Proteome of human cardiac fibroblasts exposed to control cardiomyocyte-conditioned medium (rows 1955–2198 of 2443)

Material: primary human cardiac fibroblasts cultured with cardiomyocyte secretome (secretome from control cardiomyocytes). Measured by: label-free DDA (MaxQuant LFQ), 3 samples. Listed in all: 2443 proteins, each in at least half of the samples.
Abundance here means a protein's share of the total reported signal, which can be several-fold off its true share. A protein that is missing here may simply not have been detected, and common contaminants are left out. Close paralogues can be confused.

SP100 (Nuclear autoantigen Sp-100): 19 ppm; PREB (Guanine nucleotide-exchange factor SEC12): 19 ppm; ATG7 (Ubiquitin-like modifier-activating enzyme ATG7): 19 ppm; ELN (Elastin): 19 ppm; TRNT1 (CCA tRNA nucleotidyltransferase 1, mitochondrial): 19 ppm; PALM (Paralemmin-1): 19 ppm; ARFGAP2 (ADP-ribosylation factor GTPase-activating protein 2): 19 ppm; CUL5 (Cullin-5): 19 ppm; UBXN6 (UBX domain-containing protein 6): 18 ppm; PCBD1 (Pterin-4-alpha-carbinolamine dehydratase): 18 ppm; CSNK1A1 (Casein kinase I isoform alpha): 18 ppm; ALG5 (Dolichyl-phosphate beta-glucosyltransferase): 18 ppm; NIF3L1 (NIF3-like protein 1): 18 ppm; SLC1A5 (Neutral amino acid transporter B(0)): 18 ppm; COMMD2 (COMM domain-containing protein 2): 18 ppm; RBX1 (E3 ubiquitin-protein ligase RBX1): 18 ppm; HCFC1 (Host cell factor 1): 18 ppm; DNPEP (Aspartyl aminopeptidase): 18 ppm; LRRC40 (Leucine-rich repeat-containing protein 40): 18 ppm; WASL (Actin nucleation-promoting factor WASL): 18 ppm; ELMO2 (Engulfment and cell motility protein 2): 18 ppm; FMNL3 (Formin-like protein 3): 18 ppm; IFT25 (Intraflagellar transport protein 25 homolog): 18 ppm; ATP2C1 (Calcium-transporting ATPase type 2C member 1): 18 ppm; TOR1AIP2 (Torsin-1A-interacting protein 2): 18 ppm; NEDD8 (Ubiquitin-like protein NEDD8): 18 ppm; NUP98 (Nuclear pore complex protein Nup98-Nup96): 18 ppm; CUL1 (Cullin-1): 18 ppm; ISG15 (Ubiquitin-like protein ISG15): 18 ppm; TOLLIP (Toll-interacting protein): 18 ppm.
QKI (KH domain-containing RNA-binding protein QKI): 18 ppm; SCUBE3 (Signal peptide, CUB and EGF-like domain-containing protein 3): 18 ppm; STAM (Signal transducing adapter molecule 1): 18 ppm; FTSJ3 (pre-rRNA 2'-O-ribose RNA methyltransferase FTSJ3): 17 ppm; FAS (Tumor necrosis factor receptor superfamily member 6): 17 ppm; CSNK2A2 (Casein kinase II subunit alpha'): 17 ppm; ITPR3 (Inositol 1,4,5-trisphosphate-gated calcium channel ITPR3): 17 ppm; DTD1 (D-aminoacyl-tRNA deacylase 1): 17 ppm; ALDH6A1 (Methylmalonate-semialdehyde/malonate-semialdehyde dehydrogenase [acylating], mitochondrial): 17 ppm; UACA (Uveal autoantigen with coiled-coil domains and ankyrin repeats): 17 ppm; CDC5L (Cell division cycle 5-like protein): 17 ppm; DYNLT1 (Dynein light chain Tctex-type 1): 17 ppm; MRI1 (Methylthioribose-1-phosphate isomerase): 17 ppm; DENR (Density-regulated protein): 17 ppm; PIP4K2C (Phosphatidylinositol 5-phosphate 4-kinase type-2 gamma): 17 ppm; TMX2 (Thioredoxin-related transmembrane protein 2): 17 ppm; VAMP7 (Vesicle-associated membrane protein 7): 17 ppm; RAD50 (DNA repair protein RAD50): 17 ppm; ARHGEF2 (Rho guanine nucleotide exchange factor 2): 17 ppm; COASY (Bifunctional coenzyme A synthase): 17 ppm; GRPEL1 (GrpE protein homolog 1, mitochondrial): 17 ppm; FKBP14 (Peptidyl-prolyl cis-trans isomerase FKBP14): 17 ppm; RMDN1 (Regulator of microtubule dynamics protein 1): 17 ppm; ATXN2 (Ataxin-2): 17 ppm; ECI2 (Enoyl-CoA delta isomerase 2): 17 ppm; MGAT1 (Alpha-1,3-mannosyl-glycoprotein 2-beta-N-acetylglucosaminyltransferase): 17 ppm; SCAMP2 (Secretory carrier-associated membrane protein 2): 17 ppm; FXR2 (RNA-binding protein FXR2): 17 ppm; RAVER1 (Ribonucleoprotein PTB-binding 1): 17 ppm; APOOL (MICOS complex subunit MIC27): 17 ppm.
WDR77 (Methylosome protein WDR77): 17 ppm; WNT5B (Protein Wnt-5b): 17 ppm; IMPA1 (Inositol monophosphatase 1): 17 ppm; EIF2B2 (Translation initiation factor eIF2B subunit beta): 16 ppm; DIS3 (Exosome complex exonuclease RRP44): 16 ppm; SMARCA5 (SWI/SNF-related matrix-associated actin-dependent regulator of chromatin subfamily A member 5): 16 ppm; NDUFV2 (NADH dehydrogenase [ubiquinone] flavoprotein 2, mitochondrial): 16 ppm; SNX4 (Sorting nexin-4): 16 ppm; GALNS (N-acetylgalactosamine-6-sulfatase): 16 ppm; TRMT112 (Multifunctional methyltransferase subunit TRM112-like protein): 16 ppm; GCDH (Glutaryl-CoA dehydrogenase, mitochondrial): 16 ppm; PURA (Transcriptional activator protein Pur-alpha): 16 ppm; TSFM (Elongation factor Ts, mitochondrial): 16 ppm; TJP2 (Tight junction protein 2): 16 ppm; ARMC9 (LisH domain-containing protein ARMC9): 16 ppm; RBBP9 (Serine hydrolase RBBP9): 16 ppm; NBAS (NBAS subunit of NRZ tethering complex): 16 ppm; NTM (Neurotrimin): 16 ppm; PGP (Glycerol-3-phosphate phosphatase): 16 ppm; RDH14 (Retinol dehydrogenase 14): 16 ppm; GNL3 (Guanine nucleotide-binding protein-like 3): 16 ppm; POLR2B (DNA-directed RNA polymerase II subunit RPB2): 16 ppm; FILIP1L (Filamin A-interacting protein 1-like): 16 ppm; PITHD1 (PITH domain-containing protein 1): 16 ppm; CLPTM1 (Putative lipid scramblase CLPTM1): 16 ppm; GAS6 (Growth arrest-specific protein 6): 16 ppm; TIMP1 (Metalloproteinase inhibitor 1): 16 ppm; RPS4Y1 (Small ribosomal subunit protein eS4, Y isoform 1): 15 ppm; PLXND1 (Plexin-D1): 15 ppm; IDH3G (Isocitrate dehydrogenase [NAD] subunit gamma, mitochondrial): 15 ppm.
RAB21 (Ras-related protein Rab-21): 15 ppm; GALNT7 (N-acetylgalactosaminyltransferase 7): 15 ppm; BANF1 (Barrier-to-autointegration factor): 15 ppm; OGA (Protein O-GlcNAcase): 15 ppm; NDUFA2 (NADH dehydrogenase [ubiquinone] 1 alpha subcomplex subunit 2): 15 ppm; ERLEC1 (Endoplasmic reticulum lectin 1): 15 ppm; USP10 (Ubiquitin carboxyl-terminal hydrolase 10): 15 ppm; ALG2 (Alpha-1,3/1,6-mannosyltransferase ALG2): 15 ppm; DPYD (Dihydropyrimidine dehydrogenase [NADP(+)]): 15 ppm; GRB2 (Growth factor receptor-bound protein 2): 15 ppm; ERGIC2 (Endoplasmic reticulum-Golgi intermediate compartment protein 2): 15 ppm; LYPLA2 (Acyl-protein thioesterase 2): 15 ppm; GNA13 (Guanine nucleotide-binding protein subunit alpha-13): 15 ppm; EIF2B5 (Translation initiation factor eIF2B subunit epsilon): 15 ppm; TRIP6 (Thyroid receptor-interacting protein 6): 15 ppm; SNX17 (Sorting nexin-17): 15 ppm; CD248 (Endosialin): 15 ppm; NUDT9 (ADP-ribose pyrophosphatase, mitochondrial): 15 ppm; LIMS1 (LIM and senescent cell antigen-like-containing domain protein 1): 15 ppm; NHERF2 (Na(+)/H(+) exchange regulatory cofactor NHE-RF2): 15 ppm; ELMOD2 (ELMO domain-containing protein 2): 15 ppm; PSIP1 (PC4 and SFRS1-interacting protein): 15 ppm; TBC1D13 (TBC1 domain family member 13): 15 ppm; ETFDH (Electron transfer flavoprotein-ubiquinone oxidoreductase, mitochondrial): 15 ppm; ACSL4 (Long-chain-fatty-acid--CoA ligase 4): 15 ppm; SH3GLB2 (Endophilin-B2): 15 ppm; SPART (Spartin): 15 ppm; GAPVD1 (GTPase-activating protein and VPS9 domain-containing protein 1): 15 ppm; RPRD1B (Regulation of nuclear pre-mRNA domain-containing protein 1B): 15 ppm; BROX (BRO1 domain-containing protein BROX): 15 ppm.
PPP1CC (Serine/threonine-protein phosphatase PP1-gamma catalytic subunit): 15 ppm; GOLPH3 (Golgi phosphoprotein 3): 14 ppm; PRPF6 (Pre-mRNA-processing factor 6): 14 ppm; RANBP3 (Ran-binding protein 3): 14 ppm; TINAGL1 (Tubulointerstitial nephritis antigen-like): 14 ppm; SLTM (SAFB-like transcription modulator): 14 ppm; SF3A2 (Splicing factor 3A subunit 2): 14 ppm; DBT (Lipoamide acyltransferase component of branched-chain alpha-keto acid dehydrogenase complex, mitochondrial): 14 ppm; PPFIA1 (Liprin-alpha-1): 14 ppm; SNX5 (Sorting nexin-5): 14 ppm; TXNDC12 (Thioredoxin domain-containing protein 12): 14 ppm; COX5B (Cytochrome c oxidase subunit 5B, mitochondrial): 14 ppm; CCDC93 (Coiled-coil domain-containing protein 93): 14 ppm; SUMO1/SUMO1P1 (Small ubiquitin-related modifier 1): 14 ppm; HECTD1 (E3 ubiquitin-protein ligase HECTD1): 14 ppm; HMCN1 (Hemicentin-1): 14 ppm; CAP2 (Adenylyl cyclase-associated protein 2): 14 ppm; NT5C2 (Cytosolic purine 5'-nucleotidase): 14 ppm; SLC16A1 (Monocarboxylate transporter 1): 14 ppm; TRAM1 (Translocating chain-associated membrane protein 1): 14 ppm; RRM1 (Ribonucleoside-diphosphate reductase large subunit): 14 ppm; RAE1 (mRNA export factor RAE1): 14 ppm; NPEPL1 (Probable aminopeptidase NPEPL1): 14 ppm; ALDH16A1 (Aldehyde dehydrogenase family 16 member A1): 14 ppm; SNX18 (Sorting nexin-18): 14 ppm; PPP1R13L (RelA-associated inhibitor): 14 ppm; ACAP2 (Arf-GAP with coiled-coil, ANK repeat and PH domain-containing protein 2): 14 ppm; VTI1B (Vesicle transport through interaction with t-SNAREs homolog 1B): 14 ppm; SORD (Sorbitol dehydrogenase): 14 ppm; GALM (Galactose mutarotase): 14 ppm.
RUFY1 (RUN and FYVE domain-containing protein 1): 14 ppm; VPS26B (Vacuolar protein sorting-associated protein 26B): 14 ppm; MAPK14 (Mitogen-activated protein kinase 14): 14 ppm; NOP2 (28S rRNA (cytosine(4447)-C(5))-methyltransferase): 14 ppm; ARHGAP17 (Rho GTPase-activating protein 17): 14 ppm; TFAM (Transcription factor A, mitochondrial): 14 ppm; MAP4K5 (Mitogen-activated protein kinase kinase kinase kinase 5): 14 ppm; TUBG1/TUBG2 (Tubulin gamma-1 chain): 14 ppm; CRAT (Carnitine O-acetyltransferase): 14 ppm; MARCKS (Myristoylated alanine-rich C-kinase substrate): 14 ppm; TMX4 (Thioredoxin-related transmembrane protein 4): 14 ppm; CLPX (ATP-dependent clpX-like chaperone, mitochondrial): 14 ppm; SAR1B (Small COPII coat GTPase SAR1B): 13 ppm; NDUFAF2 (NADH dehydrogenase [ubiquinone] 1 alpha subcomplex assembly factor 2): 13 ppm; PGM2L1 (Glucose 1,6-bisphosphate synthase): 13 ppm; SPECC1L (Cytospin-A): 13 ppm; SEC24A (Protein transport protein Sec24A): 13 ppm; AVEN (Cell death regulator Aven): 13 ppm; GOLGA5 (Golgin subfamily A member 5): 13 ppm; MSRB3 (Methionine-R-sulfoxide reductase B3): 13 ppm; HBS1L (HBS1-like protein): 13 ppm; ENDOD1 (Endonuclease domain-containing 1 protein): 13 ppm; WDR44 (WD repeat-containing protein 44): 13 ppm; ADPRS (ADP-ribosylhydrolase ARH3): 13 ppm; SPG21 (Maspardin): 13 ppm; RRM2B (Ribonucleoside-diphosphate reductase subunit M2 B): 13 ppm; ANO6 (Anoctamin-6): 13 ppm; NEMF (Ribosome quality control complex subunit NEMF): 13 ppm; SCRIB (Protein scribble homolog): 13 ppm; DDX39A (ATP-dependent RNA helicase DDX39A): 13 ppm.
PLSCR4 (Phospholipid scramblase 4): 13 ppm; SQLE (Squalene monooxygenase): 13 ppm; PTK2 (Focal adhesion kinase 1): 13 ppm; PIR (Pirin): 12 ppm; STUB1 (E3 ubiquitin-protein ligase CHIP): 12 ppm; CBX1 (Chromobox protein homolog 1): 12 ppm; FN3KRP (Ketosamine-3-kinase): 12 ppm; ENO2 (Gamma-enolase): 12 ppm; PDE12 (2',5'-phosphodiesterase 12): 12 ppm; RAB11FIP5 (Rab11 family-interacting protein 5): 12 ppm; TOM1L2 (TOM1-like protein 2): 12 ppm; NIBAN1 (Protein Niban 1): 12 ppm; PPID (Peptidyl-prolyl cis-trans isomerase D): 12 ppm; UBA7 (Ubiquitin-like modifier-activating enzyme 7): 12 ppm; CDIPT (CDP-diacylglycerol--inositol 3-phosphatidyltransferase): 12 ppm; RPF2 (Ribosome production factor 2 homolog): 12 ppm; RHEB (GTP-binding protein Rheb): 12 ppm; ASMTL (Probable bifunctional dTTP/UTP pyrophosphatase/methyltransferase protein): 12 ppm; PLCB3 (1-phosphatidylinositol 4,5-bisphosphate phosphodiesterase beta-3): 12 ppm; ZW10 (Centromere/kinetochore protein zw10 homolog): 12 ppm; PAPPA (Pappalysin-1): 12 ppm; ROCK1 (Rho-associated protein kinase 1): 12 ppm; BZW2 (eIF5-mimic protein 1): 12 ppm; SMC3 (Structural maintenance of chromosomes protein 3): 12 ppm; ATP6V0A1 (V-type proton ATPase 116 kDa subunit a 1): 12 ppm; NUFIP2 (FMR1-interacting protein NUFIP2): 12 ppm; MTA2 (Metastasis-associated protein MTA2): 12 ppm; MRPL24 (Large ribosomal subunit protein uL24m): 12 ppm; CCDC9 (Coiled-coil domain-containing protein 9): 12 ppm; MAN1B1 (Endoplasmic reticulum mannosyl-oligosaccharide 1,2-alpha-mannosidase): 12 ppm.
NDRG3 (Protein NDRG3): 12 ppm; GOLGA4 (Golgin subfamily A member 4): 12 ppm; MICOS13 (MICOS complex subunit MIC13): 12 ppm; NDUFB6 (NADH dehydrogenase [ubiquinone] 1 beta subcomplex subunit 6): 12 ppm; CYP51A1 (Lanosterol 14-alpha demethylase): 12 ppm; PNPT1 (Polyribonucleotide nucleotidyltransferase 1, mitochondrial): 12 ppm; ARL8A (ADP-ribosylation factor-like protein 8A): 12 ppm; GALNT10 (Polypeptide N-acetylgalactosaminyltransferase 10): 12 ppm; CLTA (Clathrin light chain A): 12 ppm; UBTF (Nucleolar transcription factor 1): 11 ppm; WLS (Protein wntless homolog): 11 ppm; ITM2B (Integral membrane protein 2B): 11 ppm; MRPS22 (Small ribosomal subunit protein mS22): 11 ppm; PIP4K2A (Phosphatidylinositol 5-phosphate 4-kinase type-2 alpha): 11 ppm; NHP2 (H/ACA ribonucleoprotein complex subunit 2): 11 ppm; PSMF1 (Proteasome inhibitor PI31 subunit): 11 ppm; AFG3L2 (Mitochondrial inner membrane m-AAA protease component AFG3L2): 11 ppm; IGF2BP1 (Insulin-like growth factor 2 mRNA-binding protein 1): 11 ppm; PRPSAP2 (Phosphoribosyl pyrophosphate synthase-associated protein 2): 11 ppm; B4GALT1 (Beta-1,4-galactosyltransferase 1): 11 ppm; RPP30 (Ribonuclease P protein subunit p30): 11 ppm; H6PD (GDH/6PGL endoplasmic bifunctional protein): 11 ppm; FAM114A2 (Protein FAM114A2): 11 ppm; NUP54 (Nucleoporin p54): 11 ppm; DLG1 (Disks large homolog 1): 11 ppm; PPP1R8 (Nuclear inhibitor of protein phosphatase 1): 11 ppm; PGRMC1 (Membrane-associated progesterone receptor component 1): 11 ppm; NFIC (Nuclear factor 1 C-type): 11 ppm; CUL4A (Cullin-4A): 11 ppm; IGBP1 (Immunoglobulin-binding protein 1): 11 ppm.
MCCC2 (Methylcrotonoyl-CoA carboxylase beta chain, mitochondrial): 11 ppm; FUCA1 (Tissue alpha-L-fucosidase): 11 ppm; YTHDF3 (YTH domain-containing family protein 3): 11 ppm; CTBP2 (C-terminal-binding protein 2): 11 ppm.